# Neurospora crassa NCU08671 Phosphomevalonate kinase [Q7S8W4]

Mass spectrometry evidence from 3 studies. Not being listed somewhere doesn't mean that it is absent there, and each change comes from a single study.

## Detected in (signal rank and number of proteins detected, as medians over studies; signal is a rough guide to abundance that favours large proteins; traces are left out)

mycelium — #660 of 3600 (1 study)
conidia — #980 of 3600 (1 study)
cultured cells — #1400 of 3200 (2 studies, 1300 to 1400)